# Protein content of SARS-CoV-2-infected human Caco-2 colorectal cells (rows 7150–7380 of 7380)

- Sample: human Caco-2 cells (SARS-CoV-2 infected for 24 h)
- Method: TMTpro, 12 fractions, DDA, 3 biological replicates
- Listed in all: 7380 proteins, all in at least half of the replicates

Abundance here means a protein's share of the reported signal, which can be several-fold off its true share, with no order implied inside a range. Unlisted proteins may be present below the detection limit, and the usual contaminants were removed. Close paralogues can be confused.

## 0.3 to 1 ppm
- AKT3
- ANKIB1
- ARHGEF35
- ATF6
- ATG101
- ATP1A2
- AXIN1
- BRAF
- CALR3
- CARD10
- CCDC9B
- CD69
- CDK10
- CEP78
- CERS5
- CLK4
- CLSPN
- CSNK1G1
- CSNK1G2
- CST4
- CTAGE1
- CTNND2
- DBNDD1
- DCLRE1A
- DES
- DTWD2
- EEF1A1P5
- EFR3B
- EPHB3
- EZH1
- FGFR4
- FHL1
- FPGT
- FUOM
- FURIN
- GASK1B
- GMEB1
- GPN2
- HCFC2
- HYI
- ICA1
- ICE1
- IFT52
- IGFBP3
- IQCJ-SCHIP1
- JMY
- KATNIP
- KCTD2
- KDM5C
- KIAA0930
- KIF13A
- KIF2B
- KRCC1
- LAGE3
- LDHD
- LEF1
- LENG9
- LRRC8B
- MBD6
- MCL1
- MCM8
- MCTP2
- MECOM
- MED11
- MGAT4A
- MYL3
- NEFL
- NFKBIE
- NPHP3
- PALMD
- PBX2
- PCDHGB6
- PHLPP1
- PKIB
- PNPLA4
- POLG2
- POT1
- PPP3CB
- PRKAB2
- PRKD1
- PRMT6
- PRTG
- PSEN2
- PTK6
- PTPN9
- RAB11FIP2
- RAB2B
- RBL2
- RGPD1
- RILP
- RND3
- RPS6KC1
- RTL8A
- SAC3D1
- SDCBP2
- SECISBP2
- SEMA4G
- SEPHS2
- SH3TC2
- SIRT6
- SIX4
- SKI
- SLC4A8
- SNAPC5
- SNX19
- SPIRE1
- SPOP
- ST6GALNAC1
- TAB3
- TARS3
- TMC7
- TMEM106C
- TMEM128
- TMEM143
- TOP1MT
- TPST2
- TRAF6
- TTC31
- TYMP
- UBL7
- UNC93B1
- YY1AP1
- ZNF141
- ZNF174
- ZNF316
- ZNF362
- ZNF503

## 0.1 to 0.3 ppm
- ACTBL2
- ADAM15
- ALPI
- ATL1
- BCL7A
- CBFA2T2
- CCDC174
- CCDC57
- CDC6
- CDK8
- CFAP410
- CHD5
- CNNM2
- CNOT6
- CRTC3
- CTDNEP1
- CUEDC1
- CYP4V2
- DDX11
- DPF1
- DYNC2I2
- GATM
- GMPR
- GPSM1
- HEATR6
- HECW2
- HERPUD2
- HLA-F
- KDELR1
- KDM5D
- KIF18A
- LATS1
- LGALS7
- LTO1
- MAF1
- MAST1
- MGAM2
- MTCL3
- MTFR2
- MYH11
- NCALD
- NCOA1
- PARD6A
- PBX1
- PCSK5
- PIAS2
- PIP5K1C
- PLTP
- PPP1R13B
- PRDM15
- PRSS35
- PTAR1
- PTPRH
- RGP1
- RNF138
- RPP25L
- SH3BP5
- SLC50A1
- SMAD1
- STYK1
- SZT2
- TAGLN3
- TFEB
- TMCC1
- TNFRSF10A
- UBXN8
- UQCRFS1P1
- UXT
- VPS54
- VSNL1
- ZMIZ1

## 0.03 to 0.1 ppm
- ABCB4
- ACSS3
- ANKRD12
- ARHGAP44
- ARMC5
- CA12
- CAMK2B
- CDIN1
- CEP290
- ENTPD6
- KAT2B
- KDELR2
- KLHDC3
- MFSD6
- MSL3B
- MVB12B
- MYH4
- NDUFAF5
- NXT2
- OSBP2
- PCDHGA9
- PNPLA7
- POTEF
- POTEKP
- RANBP17
- RFX3
- SH3PXD2A
- TFDP1
- UBE2E3

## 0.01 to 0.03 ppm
- AK5
- AP3B2
- COLGALT2
- WDR35